CCT7 T-complex protein 1 subunit eta, Macaca fascicularis [A0A2K5X3D4]

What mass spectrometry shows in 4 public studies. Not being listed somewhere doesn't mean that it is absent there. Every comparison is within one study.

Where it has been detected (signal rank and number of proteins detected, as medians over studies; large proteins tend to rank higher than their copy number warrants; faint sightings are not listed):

sperm [#86 of 1500 (1 study)]
cerebral cortex [#330 of 5300 (1 study)]
spinal cord [#370 of 5200 (1 study)]
liver [#850 of 4300 (1 study)]

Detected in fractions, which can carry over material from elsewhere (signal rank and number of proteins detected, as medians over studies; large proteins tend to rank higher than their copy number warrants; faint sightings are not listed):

cerebral cortex, synaptosomes [#710 of 7900 (1 study)]